## PG 16:0_20:2

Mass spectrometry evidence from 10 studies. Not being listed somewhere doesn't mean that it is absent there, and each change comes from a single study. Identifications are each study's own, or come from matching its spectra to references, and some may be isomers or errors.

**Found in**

liver (Mus musculus)  2 studies
liver (Macaca fascicularis)  1 study
blood serum (Macaca fascicularis)  1 study
hepatic portal vein serum (Macaca fascicularis)  1 study
retina (Mus musculus)  1 study
ear skin (Mus musculus)  1 study
bone marrow-derived macrophages (Mus musculus)  1 study
cultured cells (Mycoplasma mycoides)  1 study
spleen (Myotis lucifugus)  1 study
spleen (Myotis lucifugus with Pseudogymnoascus destructans)  1 study
white adipose tissue (Myotis lucifugus)  1 study

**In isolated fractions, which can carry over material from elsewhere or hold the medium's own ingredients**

heart, mitochondria (Mus musculus)  1 study

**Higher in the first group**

Spade vs wild type at 8 weeks [ear skin of mice at 8 weeks of age]: 1.6-fold (n=4)
Spade vs wild type at 10 weeks [ear skin of mice at 10 weeks of age]: 2.4-fold (n=3)
LPS (5 h) vs vehicle [liver of pregnant mice at gestational day 17]: 1.5-fold (n=7)

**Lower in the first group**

chronic 10% CCl4 vs olive oil control [liver of adult male mice]: 2.2-fold (n=6)